== Homo sapiens NDC80, Kinetochore protein NDC80 homolog (entries 1 to 284 of 569) ==

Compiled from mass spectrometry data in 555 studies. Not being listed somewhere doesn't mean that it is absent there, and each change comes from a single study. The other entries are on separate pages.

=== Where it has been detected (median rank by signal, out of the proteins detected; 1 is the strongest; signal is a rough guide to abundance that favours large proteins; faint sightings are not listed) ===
• 1BR3-hTERT cells | rank 520 of 7400 (1 study)
• RC-K8 cells | rank 590 of 7800 (1 study)
• LM2 cells | rank 620 of 7400 (1 study)
• soleus muscle | rank 630 of 5800 (1 study)
• HLE-B3 cells | rank 640 of 4600 (1 study)
• brain endothelial cells | rank 910 of 8500 (1 study)
• giant cell tumor of bone cells | rank 830 of 7000 (1 study)
• CHME3 cells | rank 650 of 3800 (1 study)
• embryoid bodies | rank 920 of 7200 (1 study)
• OCI-Ly1 cells | rank 980 of 7900 (1 study)
• TIG-3 cells | rank 920 of 6700 (1 study)
• HFFF-TERT fibroblasts (Homo sapiens with Vaccinia virus) | rank 940 of 6900 (2 studies, 740 to 1100)
• BT-20 cells | rank 1000 of 8100 (1 study)
• aortic endothelial cells | rank 1100 of 8600 (1 study)
• HFFF-TERT fibroblasts | rank 960 of 6900 (2 studies, 820 to 1100)
• NALM-6 cells | rank 1000 of 8100 (1 study)
• NCI-H929 cells | rank 1100 of 8500 (1 study)
• Panc 10.05 cells | rank 900 of 5500 (1 study)
• neutrophils | rank 810 of 3800 (2 studies, 790 to 830)
• 1321N1 cells | rank 1400 of 11000 (1 study)
• HaCaT cells (Homo sapiens with Human alphaherpesvirus 1) | rank 1100 of 5800 (1 study)
• U2OS cells | rank 1000 of 5200 (18 studies, middle half 920 to 1600)
• mammary epithelial and breast cancer cell lines | rank 950 of 4300 (1 study)
• Mast97 cells | rank 1500 of 8700 (1 study)
• kidney endothelial cells | rank 1500 of 8500 (1 study)
• LNCaP AI cells | rank 1300 of 6700 (1 study)
• stem cell-derived cerebral organoids | rank 1200 of 5600 (1 study)
• fibroblasts (Homo sapiens with Murine respirovirus) | rank 1400 of 7300 (1 study)
• MEL202 R625G-DEG cells | rank 1500 of 7900 (1 study)
• KBM-7 cells | rank 1500 of 7500 (1 study)
• JJN-3 cells | rank 1600 of 8400 (1 study)
• MAST109 cells | rank 1600 of 8700 (1 study)
• osteosarcoma cells | rank 1400 of 7100 (1 study)
• ovarian clear cell carcinoma cells | rank 1300 of 6100 (1 study)
• T-ALL cells | rank 1500 of 7500 (1 study)
• lung endothelial cells | rank 1600 of 8500 (1 study)
• bone marrow mesenchymal stem cells | rank 1500 of 7100 (1 study)
• ERα-CALUX cells | rank 1200 of 4700 (1 study)
• U1 cells (Homo sapiens with Human immunodeficiency virus 1) | rank 1400 of 6400 (1 study)
• MDA-MB-468 cells | rank 1500 of 6700 (3 studies, 1300 to 1900)
• SNU-C5 cells | rank 1700 of 8000 (1 study)
• SNU-C5 cells (Homo sapiens with Escherichia coli) | rank 1900 of 9100 (1 study)
• foreskin fibroblasts | rank 1700 of 7200 (1 study)
• SEM cells | rank 1800 of 8100 (1 study)
• BeWo b30 cells | rank 1300 of 4000 (1 study)
• H1299 cells | rank 1800 of 7300 (3 studies, 1500 to 3500)
• embryonic stem cells | rank 1800 of 7200 (5 studies, 680 to 3400)
• HEL92.1.7 cells | rank 1600 of 5800 (1 study)
• osteoblasts | rank 1800 of 7100 (1 study)
• AML cells | rank 1700 of 6000 (3 studies, 1200 to 4100)
• GP2d cells | rank 1700 of 6200 (1 study)
• fibroblasts | rank 1900 of 7500 (2 studies, 1400 to 2300)
• UT-7 cells | rank 1700 of 5900 (1 study)
• AC16 cells (Homo sapiens with Severe acute respiratory syndrome coronavirus 2) | rank 1500 of 4400 (1 study)
• hTERT RPE-1 cells | rank 1900 of 7100 (3 studies, 1700 to 2400)
• MDA-MB-231-LM2 cells | rank 1700 of 5600 (1 study)
• TEX cells | rank 1800 of 6800 (1 study)
• pericytes (Homo sapiens with Severe acute respiratory syndrome coronavirus 2) | rank 1800 of 6500 (1 study)
• renal proximal tubular epithelial cells (Homo sapiens with BK polyomavirus) | rank 2000 of 7500 (1 study)
• MDA-MB-231 cells | rank 1700 of 5600 (25 studies, middle half 1400 to 2300)
• WM239A cells | rank 1900 of 7200 (1 study)
• AMO-1 cells | rank 1200 of 2600 (1 study)
• BLM cells | rank 2000 of 7700 (1 study)
• pericytes (Homo sapiens with Human immunodeficiency virus 1 with Severe acute respiratory syndrome coronavirus 2) | rank 1800 of 6500 (1 study)
• BT-549 cells | rank 1800 of 5900 (4 studies, 1200 to 2600)
• COR-L24 cells | rank 2100 of 8500 (1 study)
• MD55A3 cells | rank 2000 of 7700 (1 study)
• 293T cells | rank 2000 of 7600 (1 study)
• GAMG cells | rank 2000 of 7000 (2 studies, 1600 to 2300)
• 293T cells (Homo sapiens with Severe acute respiratory syndrome coronavirus 2) | rank 2100 of 7600 (1 study)
• metastatic pancreatic ductal adenocarcinoma tumor | rank 2000 of 7000 (1 study)
• C-33 A cells | rank 890 of 1400 (1 study)
• LX-2 cells | rank 2100 of 7300 (2 studies, 1900 to 2200)
• SKM-1 cells | rank 1900 of 6000 (1 study)
• A431 cells | rank 2200 of 8000 (2 studies, 2000 to 2400)
• blood outgrowth endothelial cells | rank 2200 of 8300 (1 study)
• renal proximal tubular epithelial cells | rank 2100 of 7500 (1 study)
• AC16 cells | rank 2000 of 6500 (2 studies, 1600 to 2300)
• OECM-1 cells | rank 2000 of 6700 (1 study)
• U937 cells | rank 1900 of 5800 (5 studies, 820 to 2100)
• HT-1080 cells | rank 2200 of 8200 (3 studies, 2000 to 3300)
• D283 Med cells | rank 2400 of 9600 (1 study)
• KCNR cells | rank 2300 of 8700 (1 study)
• HaCaT cells | rank 2300 of 8400 (3 studies, 950 to 3700)
• MOLT-4 cells | rank 1900 of 5600 (2 studies)
• NBL-S cells | rank 1600 of 3900 (1 study)
• SNU-423 cells | rank 2000 of 6600 (1 study)
• CD34+ hematopoietic stem/progenitor cells | rank 2100 of 7000 (1 study)
• HUVEC-CS cells | rank 2000 of 5900 (1 study)
• Flp-In 293 cells | rank 2200 of 7700 (1 study)
• U251 cells | rank 2100 of 6600 (2 studies, 1600 to 2500)
• iPS cells | rank 2100 of 7100 (2 studies, 1600 to 2700)
• K029A cells | rank 2100 of 6600 (1 study)
• Ewing sarcoma cells | rank 2200 of 7300 (1 study)
• RKO cells | rank 2200 of 7000 (5 studies, 1200 to 3400)
• dermal microvascular endothelial cells | rank 2100 of 6700 (2 studies, 1200 to 3000)
• HBEC3-KT cells | rank 1800 of 4600 (1 study)
• liver endothelial cells | rank 2400 of 8400 (1 study)
• SK-MEL-28 cells | rank 2700 of 11000 (1 study)
• lymphoma cell lines | rank 2500 of 9100 (1 study)
• cancer cell lines | rank 2200 of 6900 (2 studies)
• luminal progenitor cells | rank 2000 of 5800 (1 study)
• MM6 cells | rank 2100 of 5900 (1 study)
• Caco-2 cells | rank 2000 of 5700 (4 studies, 1700 to 2900)
• neural stem cells | rank 2500 of 8400 (2 studies, 2300 to 2600)
• Ishikawa cells | rank 2200 of 6800 (1 study)
• NCI-H1568 cells | rank 2300 of 7200 (1 study)
• MO3.13 cells | rank 1500 of 3200 (1 study)
• skin mast cells | rank 1500 of 2900 (1 study)
• cultured breast cell line | rank 2300 of 6900 (1 study)
• SW1990 cells | rank 2300 of 7000 (1 study)
• KG-1 cells | rank 2100 of 6000 (1 study)
• NCI-H660 cells | rank 2700 of 9500 (1 study)
• MIA PaCa-2 cells | rank 2100 of 6100 (7 studies, 820 to 2400)
• OVCAR-8 cells | rank 2200 of 6300 (2 studies, 930 to 3400)
• SKOV3-IP1 cells | rank 2200 of 6300 (1 study)
• NCI-H1975 cells | rank 2500 of 7900 (1 study)
• OCI-AML5 cells | rank 2100 of 5900 (1 study)
• adipose tissue mast cells | rank 1500 of 3000 (1 study)
• pancreatic stellate cells | rank 1800 of 4200 (1 study)
• ES-2 cells | rank 2000 of 4800 (1 study)
• T24 cells | rank 2300 of 6400 (2 studies, 1700 to 2900)
• BJ-5ta cells | rank 2300 of 6400 (1 study)
• ML-2 cells | rank 2200 of 5800 (1 study)
• SH-SY5Y cells | rank 2600 of 8000 (10 studies, middle half 2300 to 3300)
• H9 embryonic stem cells | rank 1900 of 4600 (1 study)
• neural progenitor cells | rank 2400 of 7300 (3 studies, 2100 to 2600)
• OCI-AML3 cells | rank 2100 of 5200 (2 studies, 1900 to 2200)
• iPSC-derived astrocytes (Homo sapiens with JC polyomavirus) | rank 2500 of 7600 (1 study)
• K562 cells | rank 2300 of 6100 (21 studies, middle half 1300 to 2800)
• urothelial cells | rank 2500 of 7500 (1 study)
• Huh7 cells (Homo sapiens with Severe acute respiratory syndrome coronavirus 2) | rank 2500 of 7600 (1 study)
• Mono-Mac-6 cells | rank 2300 of 6000 (1 study)
• RS4;11 cells | rank 2200 of 5800 (1 study)
• SET-2 cells | rank 2300 of 5900 (1 study)
• mesenchymal stem cells | rank 2400 of 6900 (2 studies, 2100 to 2800)
• urothelial cells (Homo sapiens with BK polyomavirus) | rank 2600 of 7500 (1 study)
• PANC-1 cells | rank 2400 of 6600 (5 studies, 1500 to 3500)
• TT cells | rank 2700 of 8100 (1 study)
• Calu-3 cells (Homo sapiens with Severe acute respiratory syndrome coronavirus 2) | rank 2600 of 7400 (2 studies, 2500 to 2800)
• HFFF-TERT fibroblasts (Homo sapiens with human cytomegalovirus) | rank 2300 of 5800 (1 study)
• cardiac endothelial cells | rank 2800 of 8400 (1 study)
• KG-1a cells | rank 2400 of 6000 (1 study)
• induced pluripotent stem cells | rank 2700 of 7700 (14 studies, middle half 2400 to 3100)
• 143B cells | rank 2100 of 4500 (1 study)
• Ewing sarcoma xenograft tumors (Homo sapiens with Mus musculus) | rank 2300 of 5600 (1 study)
• HL-60 cells | rank 2300 of 5500 (4 studies, 1800 to 2700)
• cultured cancer cells | rank 2800 of 8300 (1 study)
• THP-1 cells | rank 2400 of 6100 (10 studies, middle half 2300 to 3000)
• SK-MEL-147 cells | rank 2800 of 8000 (1 study)
• PL-21 cells | rank 2400 of 5700 (1 study)
• RPTEC/TERT1 cells | rank 1800 of 3300 (2 studies, 1700 to 2000)
• Huh7 cells (Homo sapiens with MERS coronavirus) | rank 2600 of 6900 (1 study)
• Hs 578T cells | rank 2400 of 5600 (2 studies, 1600 to 3200)
• SIG-M5 cells | rank 2400 of 5800 (1 study)
• OCI-AML2 cells | rank 2300 of 5200 (2 studies, 2200 to 2400)
• Jurkat cells | rank 2800 of 7500 (9 studies, middle half 1900 to 4600)
• MRC-5 cells | rank 1900 of 3500 (1 study)
• EGI-1 cells | rank 2500 of 5800 (1 study)
• iPSC-derived neuronal cells | rank 2900 of 7600 (1 study)
• HCCLM3 cells | rank 2500 of 5800 (1 study)
• Flp-In T-REx 293 cells | rank 3000 of 8300 (1 study)
• Ramos cells | rank 2700 of 6700 (2 studies)
• tumor pericytes | rank 2500 of 5600 (1 study)
• Caco-2 cells (Homo sapiens with Severe acute respiratory syndrome coronavirus 2) | rank 2300 of 5100 (4 studies, 2100 to 2600)
• EOL-1 cells | rank 2500 of 5900 (1 study)
• Calu-3 cells | rank 2900 of 7400 (1 study)
• UM-UC-3 cells | rank 2200 of 4100 (2 studies, 1900 to 2400)
• A375 cells | rank 2700 of 6500 (6 studies, 1400 to 3900)
• pericytes | rank 2700 of 6500 (1 study)
• PLB-985 cells | rank 2600 of 5900 (1 study)
• SaOS-2 cells | rank 2500 of 5400 (2 studies, 2300 to 2700)
• HAP1 cells | rank 2800 of 7100 (10 studies, middle half 1400 to 3300)
• NB4 cells | rank 2600 of 6000 (1 study)
• LS1034 cells | rank 3000 of 7900 (1 study)
• SU.86.86 cells | rank 3000 of 7900 (1 study)
• SD-1 cells | rank 2600 of 5700 (1 study)
• iPSC-derived neurons | rank 2700 of 6300 (2 studies, 2400 to 3000)
• HEK293 Flp-In cells | rank 3100 of 8400 (1 study)
• LS180 cells | rank 3600 of 11000 (1 study)
• KARPAS-45 cells | rank 2000 of 3400 (1 study)
• Huh7 cells | rank 3100 of 7900 (6 studies, 2300 to 4600)
• H460 cells | rank 2800 of 6500 (1 study)
• HEK293 cells | rank 2900 of 7100 (31 studies, middle half 2000 to 3500)
• SK-MEL-239 cells | rank 2400 of 4700 (1 study)
• MCF-7 cells | rank 3000 of 7200 (15 studies, middle half 2200 to 3800)
• Hep3B2.1-7 cells | rank 2800 of 6600 (1 study)
• MOLT-16 cells | rank 2000 of 3400 (1 study)
• U-87 MG cells | rank 3100 of 7900 (2 studies, 2800 to 3400)
• bone marrow stromal stem cells | rank 2100 of 3700 (1 study)
• EA.hy926 cells | rank 3100 of 7900 (2 studies, 2500 to 3800)
• DLD-1 cells | rank 3400 of 9300 (2 studies, 2600 to 4200)
• trophectoderm-like cells | rank 3300 of 8600 (1 study)
• CD8+ CAR-T cells | rank 2800 of 6400 (1 study)
• QBI-293 cells | rank 3000 of 7000 (1 study)
• C-28/I2 cells | rank 2200 of 3800 (1 study)
• PC-3 cells | rank 3000 of 6900 (7 studies, 1700 to 5200)
• DAOY cells | rank 3000 of 7000 (1 study)
• 22Rv1 cells | rank 2900 of 6300 (4 studies, 1100 to 4000)
• LPS141 cells | rank 2900 of 6600 (1 study)
• skeletal muscle | rank 2600 of 5100 (1 study)
• HEK293T cells (Homo sapiens with Severe acute respiratory syndrome coronavirus 2) | rank 2600 of 5200 (1 study)
• MOLM-13 cells | rank 2800 of 5800 (3 studies, 2200 to 3900)
• CCRF-CEM cells | rank 2200 of 3600 (1 study)
• SNU-387 cells | rank 2900 of 6300 (2 studies, 2500 to 3400)
• DU145 cells | rank 2900 of 6200 (2 studies, 2500 to 3300)
• MM.1S cells | rank 2800 of 5900 (7 studies, 800 to 3700)
• ME-1 cells | rank 2800 of 5800 (1 study)
• T cells | rank 2700 of 5100 (3 studies, 2500 to 3100)
• RPE-1 cells | rank 2500 of 4600 (1 study)
• HEK293T cells | rank 2800 of 5800 (33 studies, middle half 2000 to 3200)
• CD4+ CAR-T cells | rank 2700 of 5100 (1 study)
• iPSC-derived midbrain progenitor cells | rank 3100 of 6700 (1 study)
• HMEC-1 cells | rank 2200 of 3300 (1 study)
• T-REx-293 cells | rank 3200 of 7100 (2 studies, 2500 to 3800)
• A1847 cells | rank 2500 of 4400 (1 study)
• testis | rank 2900 of 5700 (1 study)
• pancreatic cancer cells | rank 3200 of 7000 (2 studies, 2700 to 3700)
• HUVEC | rank 3500 of 8500 (3 studies, 1600 to 5200)
• lung tumor | rank 3100 of 6800 (2 studies, 2300 to 4000)
• RPMI-8226 cells | rank 3000 of 6200 (2 studies, 1600 to 4400)
• SK-OV-3 cells | rank 2700 of 4800 (3 studies, 1400 to 3100)
• SW480 cells | rank 3300 of 7400 (6 studies, 2800 to 3700)
• NT2-D1 cells | rank 2700 of 5000 (1 study)
• T47D cells | rank 2900 of 5600 (3 studies, 2100 to 3000)
• LP-1 cells | rank 3500 of 8100 (1 study)
• ARPE-19 cells | rank 3600 of 8300 (1 study)
• BxPC-3 cells | rank 2300 of 3400 (2 studies, 2200 to 2300)
• hESC-derived organoids | rank 3300 of 7200 (1 study)
• NB1 cells | rank 3600 of 8300 (2 studies, 3000 to 4200)
• KYSE-270 cells | rank 3600 of 8300 (1 study)
• GSC456 glioblastoma stem cells | rank 3300 of 7000 (1 study)
• AsPC-1 cells | rank 3200 of 6700 (1 study)
• blastocyst | rank 3000 of 5800 (1 study)
• HCT116 cells | rank 3200 of 6700 (17 studies, middle half 2600 to 3800)
• Kasumi-1 cells | rank 2700 of 4500 (3 studies, 1400 to 2800)
• HPB-ALL cells | rank 2300 of 3200 (1 study)
• A2780 cells | rank 3400 of 7300 (3 studies, 2700 to 4400)
• mesangial cells | rank 3300 of 6800 (1 study)
• HPNE cells | rank 2800 of 4900 (1 study)
• P12-ICHIKAWA cells | rank 2300 of 3300 (1 study)
• NIH:OVCAR-3 cells | rank 2800 of 4900 (1 study)
• SeAx cells | rank 2400 of 3500 (1 study)
• MFM223 and MDA-MB-231 cells | rank 3400 of 6900 (1 study)
• MCF7 and T47D cells | rank 3500 of 7400 (1 study)
• LNCaP cells | rank 3300 of 6700 (3 studies, 2700 to 3700)
• skin fibroblasts | rank 2800 of 4500 (3 studies, 1600 to 3800)
• cervical squamous cell carcinoma cells | rank 3300 of 6300 (1 study)
• MNT-1 cells | rank 3100 of 5800 (2 studies, 2300 to 4000)
• SUM159PT cells | rank 3100 of 5600 (5 studies, 1600 to 3800)
• cholangiocytes | rank 3600 of 7500 (1 study)
• OPM-2 cells | rank 3800 of 8100 (1 study)
• A549-ACE2 cells | rank 3200 of 5700 (2 studies, 3000 to 3400)
• BT-474 cells | rank 3200 of 5800 (4 studies, 2300 to 4100)
• heart left ventricle | rank 3100 of 5500 (1 study)
• HPAF-II cells | rank 3000 of 4900 (1 study)
• cancer-associated fibroblasts | rank 3500 of 6700 (2 studies, 2600 to 4300)
• vertebra | rank 3200 of 5700 (1 study)
• iPSC-derived cardiomyocytes | rank 4000 of 8600 (2 studies, 3300 to 4600)
• SK-BR-3 cells | rank 3200 of 5700 (2 studies, 3100 to 3400)
• JHOC-5 cells | rank 3500 of 6900 (2 studies, 3000 to 4100)
• umbilical vein endothelial cells | rank 3300 of 6000 (2 studies, 2200 to 4500)
• trophoblast stem cells | rank 3100 of 5200 (2 studies, 2300 to 3800)
• HFFF-TERT fibroblasts (Homo sapiens with Human betaherpesvirus 5) | rank 3400 of 6200 (1 study)
• 2-cell embryo | rank 3300 of 6100 (1 study)
• HEL cells | rank 3200 of 5500 (1 study)
• NCI-H292 cells | rank 3300 of 6000 (1 study)
• bladder cancer cell lines | rank 3000 of 4900 (1 study)
• iPSC-derived neural cells | rank 3900 of 8300 (1 study)
• iPSC-derived microglia | rank 3500 of 6500 (1 study)
• SK-N-BE(2) cells (Homo sapiens with Human alphaherpesvirus 3) | rank 3300 of 5600 (1 study)
• A549-ACE2 cells (Homo sapiens with Severe acute respiratory syndrome coronavirus 2) | rank 3500 of 6300 (1 study)
• Burkitt lymphoma tumor | rank 3000 of 4900 (1 study)
• THP-1 cells (Homo sapiens with Semliki Forest virus) | rank 3100 of 4900 (1 study)
• JeKo-1 cells | rank 3300 of 5500 (1 study)
• A673 cells | rank 3400 of 5900 (2 studies, 3000 to 3800)
• PNT1A cells | rank 3200 of 5300 (1 study)
• HepG2 cells | rank 4000 of 8200 (3 studies, 3800 to 4600)
• iPSC-derived cardiomyocyte differentiation culture | rank 2900 of 4400 (1 study)
• A-498 cells | rank 3800 of 7400 (1 study)
• KMS-34 cells | rank 3100 of 4700 (1 study)
• OVCAR-3 cells | rank 4200 of 8700 (2 studies, 3800 to 4600)
• breast | rank 3500 of 5900 (1 study)
• HFFF2 cells (Homo sapiens with Human betaherpesvirus 5) | rank 3700 of 6800 (1 study)